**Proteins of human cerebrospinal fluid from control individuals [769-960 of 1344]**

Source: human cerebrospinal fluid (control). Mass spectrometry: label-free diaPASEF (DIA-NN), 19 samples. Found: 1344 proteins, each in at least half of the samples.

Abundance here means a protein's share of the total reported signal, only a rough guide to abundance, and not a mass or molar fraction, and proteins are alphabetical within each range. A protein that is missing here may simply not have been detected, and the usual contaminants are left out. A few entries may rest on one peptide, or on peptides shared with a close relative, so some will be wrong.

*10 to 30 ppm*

| symbol | name |
| --- | --- |
| ABHD14A | Protein ABHD14A |
| ABI3BP | Target of Nesh-SH3 |
| ACAN | Aggrecan core protein |
| ACHE | Acetylcholinesterase |
| ADAM11 | Disintegrin and metalloproteinase domain-containing protein 11 |
| ADAMTS8 | A disintegrin and metalloproteinase with thrombospondin motifs 8 |
| ADM | Pro-adrenomedullin |
| ANGPTL4 | Angiopoietin-related protein 4 |
| ANGPTL7 | Angiopoietin-related protein 7 |
| APOF | Apolipoprotein F |
| ATF6B | Cyclic AMP-dependent transcription factor ATF-6 beta |
| ATP1A2 | Sodium/potassium-transporting ATPase subunit alpha-2 |
| ATP6AP2 | Renin receptor |
| B4GALNT1 | Beta-1,4 N-acetylgalactosaminyltransferase 1 |
| BDNF | Neurotrophic factor BDNF precursor form |
| BGN | Biglycan |
| BTN2A1 | Butyrophilin subfamily 2 member A1 |
| CA10 | Carbonic anhydrase-related protein 10 |
| CA11 | Carbonic anhydrase-related protein 11 |
| CACNA2D2 | Voltage-dependent calcium channel subunit alpha-2/delta-2 |
| CAMK2B | Calcium/calmodulin-dependent protein kinase type II subunit beta |
| CAMK2D | Calcium/calmodulin-dependent protein kinase type II subunit delta |
| CCSMST1 |  |
| CD93 | Complement component C1q receptor |
| CDH10 | Cadherin-10 |
| CDH11 | Cadherin-11 |
| CHI3L2 | Chitinase-3-like protein 2 |
| CHIT1 | Chitotriosidase-1 |
| COCH | Cochlin |
| COL14A1 | Collagen alpha-1(XIV) chain |
| COL15A1 | Collagen alpha-1(XV) chain |
| COL4A1 | Collagen alpha-1(IV) chain |
| COL6A2 | Collagen alpha-2(VI) chain |
| CPB1 | Carboxypeptidase B |
| CPN1 | Carboxypeptidase N catalytic chain |
| CRELD1 | Protein disulfide isomerase CRELD1 |
| CRP | C-reactive protein |
| CSPG4 | Chondroitin sulfate proteoglycan 4 |
| CTHRC1 | Collagen triple helix repeat-containing protein 1 |
| CTSA | Lysosomal protective protein |
| CTSC | Dipeptidyl peptidase 1 |
| DBH | Dopamine beta-hydroxylase |
| DEFA1 | Neutrophil defensin 1 |
| DIPK1C | Divergent protein kinase domain 1C |
| DIPK2B | Divergent protein kinase domain 2B |
| DNASE2 | Deoxyribonuclease-2-alpha |
| DSG2 | Desmoglein-2 |
| DYNLL2 | Dynein light chain 2, cytoplasmic |
| EDN3 | Endothelin-3 |
| EFNA5 | Ephrin-A5 |
| EFNB1 | Ephrin-B1 |
| EFNB3 | Ephrin-B3 |
| EGFR | Epidermal growth factor receptor |
| ELN | Elastin |
| ENPP5 | Ectonucleotide pyrophosphatase/phosphodiesterase family member 5 |
| ENPP6 | Glycerophosphocholine cholinephosphodiesterase ENPP6 |
| EPDR1 | Mammalian ependymin-related protein 1 |
| EPHA10 | Ephrin type-A receptor 10 |
| EPHA5 | Ephrin type-A receptor 5 |
| EPHB6 | Ephrin type-B receptor 6 |
| ERAP1 | Endoplasmic reticulum aminopeptidase 1 |
| ERBB3 | Receptor tyrosine-protein kinase erbB-3 |
| FABP5 | Fatty acid-binding protein 5 |
| FAM20B | Glycosaminoglycan xylosylkinase |
| FLNA | Filamin-A |
| FLOT1 | Flotillin-1 |
| FSTL5 | Follistatin-related protein 5 |
| GALC | Galactocerebrosidase |
| GALNS | N-acetylgalactosamine-6-sulfatase |
| GALNT1 | Polypeptide N-acetylgalactosaminyltransferase 1 |
| GALNT10 | Polypeptide N-acetylgalactosaminyltransferase 10 |
| GALNT18 | Polypeptide N-acetylgalactosaminyltransferase 18 |
| GASK1B | Golgi-associated kinase 1B |
| GGCT | Gamma-glutamylcyclotransferase |
| GLG1 | Golgi apparatus protein 1 |
| GPI | Glucose-6-phosphate isomerase |
| GRB2 | Growth factor receptor-bound protein 2 |
| GRN | Progranulin |
| HAPLN4 | Hyaluronan and proteoglycan link protein 4 |
| HEG1 | Protein HEG homolog 1 |
| HEPACAM | Hepatic and glial cell adhesion molecule |
| HS6ST1 | Heparan-sulfate 6-O-sulfotransferase 1 |
| HSP90AA1 | Heat shock protein HSP 90-alpha |
| HSPA13 | Heat shock 70 kDa protein 13 |
| HSPA1A | Heat shock 70 kDa protein 1A |
| HSPA8 | Heat shock cognate 71 kDa protein |
| IGHV1-46 | Immunoglobulin heavy variable 1-46 |
| IGHV4-28 | Immunoglobulin heavy variable 4-28 |
| IGKV1-17 | Immunoglobulin kappa variable 1-17 |
| IGLV5-45 | Immunoglobulin lambda variable 5-45 |
| IL1RAP | Interleukin-1 receptor accessory protein |
| IMPA1 | Inositol monophosphatase 1 |
| JAM2 | Junctional adhesion molecule B |
| JAM3 | Junctional adhesion molecule C |
| KLK11 | Kallikrein-11 |
| LAMC3 | Laminin subunit gamma-3 |
| LCN2 | Neutrophil gelatinase-associated lipocalin |
| LRP11 | Low-density lipoprotein receptor-related protein 11 |
| LRP1B | Low-density lipoprotein receptor-related protein 1B |
| LSR | Lipolysis-stimulated lipoprotein receptor |
| LTBP1 | Latent-transforming growth factor beta-binding protein 1 |
| LTF | Lactotransferrin |
| MAG | Myelin-associated glycoprotein |
| MAN2B1 | Lysosomal alpha-mannosidase |
| MANEAL | Glycoprotein endo-alpha-1,2-mannosidase-like protein |
| MDGA2 | MAM domain-containing glycosylphosphatidylinositol anchor protein 2 |
| MELTF | Melanotransferrin |
| MESD | LRP chaperone MESD |
| METRNL | Meteorin-like protein |
| MFAP5 | Microfibrillar-associated protein 5 |
| MGAT1 | Alpha-1,3-mannosyl-glycoprotein 2-beta-N-acetylglucosaminyltransferase |
| MGAT2 | Alpha-1,6-mannosyl-glycoprotein 2-beta-N-acetylglucosaminyltransferase |
| MIA3 | Transport and Golgi organization protein 1 homolog |
| MSTN | Growth/differentiation factor 8 |
| MXRA8 | Matrix remodeling-associated protein 8 |
| MYOC | Myocilin |
| NAGA | Alpha-N-acetylgalactosaminidase |
| NAGLU | Alpha-N-acetylglucosaminidase |
| NAXE | NAD(P)H-hydrate epimerase |
| NDRG4 | Protein NDRG4 |
| NEBL | Nebulette |
| NEU1 | Sialidase-1 |
| NGFR | Tumor necrosis factor receptor superfamily member 16 |
| NLGN1 | Neuroligin-1 |
| NLGN3 | Neuroligin-3 |
| NOTCH1 | Neurogenic locus notch homolog protein 1 |
| NPEPPS | Puromycin-sensitive aminopeptidase |
| NSF | Vesicle-fusing ATPase |
| NTRK3 | NT-3 growth factor receptor |
| NUCB2 | Nucleobindin-2 |
| NUTF2 | Nuclear transport factor 2 |
| OLFM1 | Noelin |
| P4HB | Protein disulfide-isomerase |
| PALM | Paralemmin-1 |
| PCDH10 | Protocadherin-10 |
| PCDH7 | Protocadherin-7 |
| PCDH8 | Protocadherin-8 |
| PCSK9 | Proprotein convertase subtilisin/kexin type 9 |
| PDGFRB | Platelet-derived growth factor receptor beta |
| PFN1 | Profilin-1 |
| PGLS | 6-phosphogluconolactonase |
| PGRMC1 | Membrane-associated progesterone receptor component 1 |
| PILRA | Paired immunoglobulin-like type 2 receptor alpha |
| PLA2G15 | Lysosomal phospholipase A and acyltransferase |
| PLOD3 | Multifunctional procollagen lysine hydroxylase and glycosyltransferase LH3 |
| PLXDC1 | Plexin domain-containing protein 1 |
| PLXNA1 | Plexin-A1 |
| PLXNB3 | Plexin-B3 |
| PRDX1 | Peroxiredoxin-1 |
| PRRG1 | Transmembrane gamma-carboxyglutamic acid protein 1 |
| PTMA | Prothymosin alpha |
| PTPRJ | Receptor-type tyrosine-protein phosphatase eta |
| PTPRK | Receptor-type tyrosine-protein phosphatase kappa |
| PTPRM | Receptor-type tyrosine-protein phosphatase mu |
| QPCTL | Glutaminyl-peptide cyclotransferase-like protein |
| QSOX2 | Sulfhydryl oxidase 2 |
| RTBDN | Retbindin |
| SCN2B | Sodium channel regulatory subunit beta-2 |
| SECTM1 | Secreted and transmembrane protein 1 |
| SEMA3C | Semaphorin-3C |
| SH3BGRL | Adapter SH3BGRL |
| SIAE | Sialate O-acetylesterase |
| SKP1 | S-phase kinase-associated protein 1 |
| SLC38A10 | Solute carrier family 38 member 10 |
| SLIT1 | Slit homolog 1 protein |
| SLITRK4 | SLIT and NTRK-like protein 4 |
| SLITRK5 | SLIT and NTRK-like protein 5 |
| SNRPF | Small nuclear ribonucleoprotein F |
| SORCS1 | VPS10 domain-containing receptor SorCS1 |
| SPINT1 | Kunitz-type protease inhibitor 1 |
| SQSTM1 | Sequestosome-1 |
| SRPX | Sushi repeat-containing protein SRPX |
| ST3GAL6 | Type 2 lactosamine alpha-2,3-sialyltransferase |
| ST6GALNAC1 | Alpha-N-acetylgalactosaminide alpha-2,6-sialyltransferase 1 |
| ST8SIA5 | Alpha-2,8-sialyltransferase 8E |
| STAB1 | Stabilin-1 |
| TAFA5 | Chemokine-like protein TAFA-5 |
| TALDO1 | Transaldolase |
| TFRC | Transferrin receptor protein 1 |
| TMED7 | Transmembrane emp24 domain-containing protein 7 |
| TMEM132B | Transmembrane protein 132B |
| TMEM132C | Transmembrane protein 132C |
| TMEM132D | Transmembrane protein 132D |
| TNC | Tenascin |
| TWSG1 | Twisted gastrulation protein homolog 1 |
| VCL | Vinculin |
| VIM | Vimentin |
| VPS13A | Intermembrane lipid transfer protein VPS13A |
| VWC2 | Brorin |
| WSCD1 | Sialate:O-sulfotransferase 1 |
| YWHAE | 14-3-3 protein epsilon |
| YWHAG | 14-3-3 protein gamma |